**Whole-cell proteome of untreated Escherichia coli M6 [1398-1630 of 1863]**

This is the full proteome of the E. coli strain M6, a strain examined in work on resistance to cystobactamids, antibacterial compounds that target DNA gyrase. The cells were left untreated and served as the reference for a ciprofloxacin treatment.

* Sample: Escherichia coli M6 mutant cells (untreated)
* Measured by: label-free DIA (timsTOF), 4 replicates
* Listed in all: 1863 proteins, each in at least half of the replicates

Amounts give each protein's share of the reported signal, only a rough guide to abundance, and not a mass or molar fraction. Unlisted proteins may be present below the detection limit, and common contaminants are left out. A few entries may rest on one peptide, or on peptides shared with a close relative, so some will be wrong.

gene	protein	amount (ppm)	detected in
yffS	Uncharacterized protein YffS	55	4/4
ulaD	3-keto-L-gulonate-6-phosphate decarboxylase UlaD	55	4/4
waaA	3-deoxy-D-manno-octulosonic acid transferase	55	4/4
yejM	Inner membrane protein YejM	55	4/4
yfaZ	Outer membrane protein YfaZ	55	4/4
zapD	Cell division protein ZapD	55	4/4
loiP	Metalloprotease LoiP	55	4/4
nfrA	Bacteriophage adsorption protein A	55	4/4
rsmI	Ribosomal RNA small subunit methyltransferase I	55	4/4
yebV	Uncharacterized protein YebV	55	4/4
xseB	Exodeoxyribonuclease 7 small subunit	55	4/4
ttcA	tRNA-cytidine(32) 2-sulfurtransferase	55	4/4
fkpB	FKBP-type 16 kDa peptidyl-prolyl cis-trans isomerase	55	4/4
ung	Uracil-DNA glycosylase	54	4/4
ycbX	Uncharacterized protein YcbX	54	4/4
smrB	Ribosome rescue factor SmrB	54	4/4
cbpA	Curved DNA-binding protein	54	4/4
malI	Maltose regulon regulatory protein MalI	54	4/4
ftsK	DNA translocase FtsK	54	4/4
yagU	Inner membrane protein YagU	54	4/4
tesA	Thioesterase 1/protease 1/lysophospholipase L1	54	4/4
sbcD	Nuclease SbcCD subunit D	54	4/4
rbsD	D-ribose pyranase	54	4/4
spoT	Bifunctional (p)ppGpp synthase/hydrolase SpoT	53	4/4
malT	HTH-type transcriptional regulator MalT	53	4/4
yoaE	UPF0053 inner membrane protein YoaE	53	4/4
arcB	Aerobic respiration control sensor protein ArcB	53	4/4
fsaA	Fructose-6-phosphate aldolase 1	53	4/4
rnlA	mRNA endoribonuclease toxin LS	53	4/4
gloB	Hydroxyacylglutathione hydrolase GloB	53	4/4
trpGD	Bifunctional protein TrpGD	53	4/4
yigB	5-amino-6-(5-phospho-D-ribitylamino)uracil phosphatase YigB	52	4/4
rbfA	30S ribosome-binding factor	52	4/4
hypD	Hydrogenase maturation factor HypD	52	4/4
dppF	Dipeptide transport ATP-binding protein DppF	52	4/4
amyA	Cytoplasmic alpha-amylase	52	4/4
ycjF	UPF0283 membrane protein YcjF	52	4/4
ycgL	Protein YcgL	52	4/4
alr	Alanine racemase, biosynthetic	52	4/4
metB	Cystathionine gamma-synthase	52	4/4
fre	NAD(P)H-flavin reductase	52	4/4
fucR	L-fucose operon activator	52	4/4
metC	Cystathionine beta-lyase MetC	51	4/4
msrB	Peptide methionine sulfoxide reductase MsrB	51	4/4
dppD	Dipeptide transport ATP-binding protein DppD	51	4/4
yfcH	Epimerase family protein YfcH	51	4/4
trmL	tRNA (cytidine(34)-2'-O)-methyltransferase	51	4/4
adhP	Alcohol dehydrogenase, propanol-preferring	51	4/4
ycjG	L-Ala-D/L-Glu epimerase	51	4/4
glaH	Glutarate 2-hydroxylase	51	4/4
can	Carbonic anhydrase 2	51	4/4
nudJ	Phosphatase NudJ	51	4/4
yafD	UPF0294 protein YafD	51	4/4
racR	DNA-binding transcriptional repressor RacR	50	4/4
yegS	Lipid kinase YegS	50	4/4
msrC	Free methionine-R-sulfoxide reductase	50	4/4
carB	Carbamoyl phosphate synthase large chain	50	4/4
baeR	Transcriptional regulatory protein BaeR	50	4/4
cueO	Multicopper oxidase CueO	50	4/4
tusE	Sulfurtransferase TusE	50	4/4
garD	Galactarate dehydratase (L-threo-forming)	50	4/4
apbE	FAD:protein FMN transferase	50	4/4
ddlB	D-alanine--D-alanine ligase B	50	4/4
rep	ATP-dependent DNA helicase Rep	50	4/4
rluD	Ribosomal large subunit pseudouridine synthase D	50	4/4
ybbO	Uncharacterized oxidoreductase YbbO	49	4/4
agaR	Putative aga operon transcriptional repressor	49	4/4
hypF	Carbamoyltransferase HypF	49	4/4
tam	Trans-aconitate 2-methyltransferase	49	4/4
glcF	Glycolate oxidase iron-sulfur subunit	49	3/4
uidR	HTH-type transcriptional regulator UidR	49	4/4
pliG	Inhibitor of g-type lysozyme	49	4/4
tdk	Thymidine kinase	49	4/4
galT	Galactose-1-phosphate uridylyltransferase	49	4/4
ggaR	HTH-type transcriptional regulator GgaR	48	4/4
fadD	Long-chain-fatty-acid--CoA ligase	48	4/4
mcrB	Type IV methyl-directed restriction enzyme EcoKMcrB subunit	48	4/4
moeB	Molybdopterin-synthase adenylyltransferase	48	4/4
xylR	Xylose operon regulatory protein	48	4/4
ugpQ	Glycerophosphodiester phosphodiesterase, cytoplasmic	48	4/4
dinI	DNA damage-inducible protein I	48	4/4
fsaB	Fructose-6-phosphate aldolase 2	48	4/4
gnsA	Protein GnsA	47	4/4
ulaB	Ascorbate-specific PTS system EIIB component	47	3/4
pyrB	Aspartate carbamoyltransferase catalytic subunit	47	4/4
cysP	Thiosulfate-binding protein	47	4/4
yejG	Uncharacterized protein YejG	47	4/4
mscS	Small-conductance mechanosensitive channel	47	4/4
sbcB	Exodeoxyribonuclease I	47	4/4
ccp	Cytochrome c peroxidase Ccp	47	4/4
hemG	Protoporphyrinogen IX dehydrogenase [quinone]	47	4/4
malY	Protein MalY	47	4/4
coaA	Pantothenate kinase	47	4/4
nfsA	Oxygen-insensitive NADPH nitroreductase	47	4/4
hyaD	Hydrogenase 1 maturation protease	47	4/4
coaE	Dephospho-CoA kinase	47	4/4
sodA	Superoxide dismutase [Mn]	46	4/4
dgcJ	Probable diguanylate cyclase DgcJ	46	4/4
fhuA	Ferrichrome outer membrane transporter/phage receptor	46	4/4
serB	Phosphoserine phosphatase	46	4/4
ykgF	Uncharacterized electron transport protein YkgF	46	4/4
rseA	Anti-sigma-E factor RseA	46	4/4
cysZ	Sulfate transporter CysZ	46	4/4
lptA	Lipopolysaccharide export system protein LptA	46	3/4
ygdG	Flap endonuclease Xni	46	4/4
lacI	Lactose operon repressor	46	4/4
ytfE	Iron-sulfur cluster repair protein YtfE	46	4/4
dnaC	Replicative helicase loader DnaC	46	4/4
nrdG	Anaerobic ribonucleoside-triphosphate reductase-activating protein	46	4/4
ydjY	Uncharacterized protein YdjY	46	4/4
recC	RecBCD enzyme subunit RecC	46	4/4
eutC	Ethanolamine ammonia-lyase small subunit	46	4/4
rsxG	Ion-translocating oxidoreductase complex subunit G	45	4/4
speC	Constitutive ornithine decarboxylase	45	4/4
ygiB	UPF0441 protein YgiB	45	4/4
dusC	tRNA-dihydrouridine(16) synthase	45	4/4
aes	Acetyl esterase	45	4/4
patD	Gamma-aminobutyraldehyde dehydrogenase	45	4/4
torR	TorCAD operon transcriptional regulatory protein TorR	45	4/4
rpoE	ECF RNA polymerase sigma-E factor	45	4/4
ybgI	GTP cyclohydrolase 1 type 2 homolog	45	4/4
mak	Fructokinase	45	4/4
ptrA	Protease 3	45	4/4
blc	Outer membrane lipoprotein Blc	45	4/4
gcvA	Glycine cleavage system transcriptional activator	44	4/4
dtpB	Dipeptide and tripeptide permease B	44	4/4
yjjV	Uncharacterized metal-dependent hydrolase YjjV	44	4/4
yodC	Uncharacterized protein YodC	44	4/4
mdlA	Multidrug resistance-like ATP-binding protein MdlA	44	4/4
amiB	N-acetylmuramoyl-L-alanine amidase AmiB	44	4/4
ydcI	Uncharacterized HTH-type transcriptional regulator YdcI	44	4/4
yidE	Putative transport protein YidE	44	4/4
cyoB	Cytochrome bo(3) ubiquinol oxidase subunit 1	44	4/4
nudC	NAD-capped RNA hydrolase NudC	44	4/4
ilvD	Dihydroxy-acid dehydratase	44	4/4
uvrC	UvrABC system protein C	44	4/4
pdxY	Pyridoxal kinase PdxY	44	4/4
sohB	Probable protease SohB	44	4/4
mhpF	Acetaldehyde dehydrogenase	44	4/4
nagK	N-acetyl-D-glucosamine kinase	43	4/4
argB	Acetylglutamate kinase	43	4/4
nanR	HTH-type transcriptional repressor NanR	43	4/4
rimJ	[Ribosomal protein uS5]-alanine N-acetyltransferase	43	4/4
ptsA	Multiphosphoryl transfer protein 2	43	4/4
yccF	Inner membrane protein YccF	43	4/4
waaC	Lipopolysaccharide heptosyltransferase 1	43	4/4
ycaC	Probable hydrolase YcaC	43	4/4
yfcE	Phosphodiesterase YfcE	43	4/4
ratA	Ribosome association toxin RatA	43	4/4
ebgR	HTH-type transcriptional regulator EbgR	43	4/4
pdeK	Probable cyclic di-GMP phosphodiesterase PdeK	43	4/4
kefG	Glutathione-regulated potassium-efflux system ancillary protein KefG	42	4/4
mutL	DNA mismatch repair protein MutL	42	4/4
mlaC	Intermembrane phospholipid transport system binding protein MlaC	42	4/4
rffG	dTDP-glucose 4,6-dehydratase 2	42	4/4
ymgD	Uncharacterized protein YmgD	42	4/4
gntK	Thermoresistant gluconokinase	42	4/4
fecB	Fe(3+) dicitrate-binding periplasmic protein FecB	42	4/4
yeaH	UPF0229 protein YeaH	42	4/4
zntR	HTH-type transcriptional regulator ZntR	42	4/4
ycjW	Uncharacterized HTH-type transcriptional regulator YcjW	42	4/4
cmoB	tRNA U34 carboxymethyltransferase	42	4/4
gppA	Guanosine-5'-triphosphate,3'-diphosphate pyrophosphatase	42	4/4
ydiZ	Uncharacterized protein YdiZ	42	4/4
deoR	Deoxyribose operon repressor	41	4/4
dcm	DNA-cytosine methyltransferase	41	4/4
uxaB	Altronate oxidoreductase	41	4/4
yciK	Uncharacterized oxidoreductase YciK	41	4/4
yjjJ	Toxin YjjJ	41	4/4
wecD	dTDP-fucosamine acetyltransferase	41	4/4
yfbR	5'-deoxynucleotidase YfbR	41	4/4
otsB	Trehalose-6-phosphate phosphatase	41	4/4
metN	Methionine import ATP-binding protein MetN	41	4/4
tilS	tRNA(Ile)-lysidine synthase	40	4/4
yicN	Uncharacterized protein YicN	40	3/4
ybfF	Esterase YbfF	40	4/4
zapE	Cell division protein ZapE	40	4/4
yccX	Acylphosphatase	40	4/4
mraZ	Transcriptional regulator MraZ	39	4/4
ugpC	sn-glycerol-3-phosphate import ATP-binding protein UgpC	39	4/4
mlaB	Intermembrane phospholipid transport system binding protein MlaB	39	4/4
dcuA	C4-dicarboxylate transporter DcuA	39	4/4
prlF	Antitoxin PrlF	39	4/4
yqjI	Transcriptional regulator YqjI	39	4/4
znuC	Zinc import ATP-binding protein ZnuC	39	3/4
yheO	Uncharacterized protein YheO	39	4/4
qmcA	Protein QmcA	39	3/4
pphC	Serine/threonine-protein phosphatase 3	39	2/4
yciT	Uncharacterized HTH-type transcriptional regulator YciT	39	4/4
glrR	Transcriptional regulatory protein GlrR	39	3/4
recG	ATP-dependent DNA helicase RecG	38	4/4
exuT	Hexuronate transporter	38	4/4
hxpA	Hexitol phosphatase A	38	4/4
yadI	Putative phosphotransferase enzyme IIA component YadI	38	4/4
letB	Lipophilic envelope-spanning tunnel protein B	38	4/4
ilvB	Acetolactate synthase isozyme 1 large subunit	38	4/4
dapF	Diaminopimelate epimerase	38	4/4
fdhD	Sulfur carrier protein FdhD	38	4/4
dmlA	D-malate dehydrogenase [decarboxylating]	38	4/4
aceK	Isocitrate dehydrogenase kinase/phosphatase	38	4/4
ybiA	N-glycosidase YbiA	38	4/4
kdpD	Sensor protein KdpD	38	3/4
ppsR	Phosphoenolpyruvate synthase regulatory protein	37	4/4
ascG	HTH-type transcriptional regulator AscG	37	4/4
yggU	UPF0235 protein YggU	37	4/4
tatB	Sec-independent protein translocase protein TatB	37	4/4
hisF	Imidazole glycerol phosphate synthase subunit HisF	37	4/4
yiaG	Uncharacterized HTH-type transcriptional regulator YiaG	37	4/4
rsmF	Ribosomal RNA small subunit methyltransferase F	36	4/4
ybaK	Cys-tRNA(Pro)/Cys-tRNA(Cys) deacylase YbaK	36	4/4
nadR	Trifunctional NAD biosynthesis/regulator protein NadR	36	4/4
trxC	Thioredoxin 2	36	4/4
yfbS	Uncharacterized transporter YfbS	36	4/4
uhpA	Transcriptional regulatory protein UhpA	36	4/4
hcr	NADH oxidoreductase HCR	36	4/4
cobT	Nicotinate-nucleotide--dimethylbenzimidazole phosphoribosyltransferase	36	4/4
tamA	Translocation and assembly module subunit TamA	36	4/4
ftsX	Cell division protein FtsX	36	4/4
clcA	H(+)/Cl(-) exchange transporter ClcA	36	4/4
yfbV	UPF0208 membrane protein YfbV	36	4/4
putP	Sodium/proline symporter	36	4/4
hemH	Ferrochelatase	35	4/4
uxaA	Altronate dehydratase	35	4/4
sapF	Putrescine export system ATP-binding protein SapF	35	4/4
hycI	Hydrogenase 3 maturation protease	35	4/4
ecnB	Entericidin B	35	4/4
ppiA	Peptidyl-prolyl cis-trans isomerase A	35	4/4
ypeA	Acetyltransferase YpeA	35	4/4
frlR	Probable fructoselysine utilization operon transcriptional repressor	35	4/4
tus	DNA replication terminus site-binding protein	35	3/4
nanT	Sialic acid transporter NanT	35	4/4
ydcF	Protein YdcF	34	4/4
cpxA	Sensor histidine kinase CpxA	34	4/4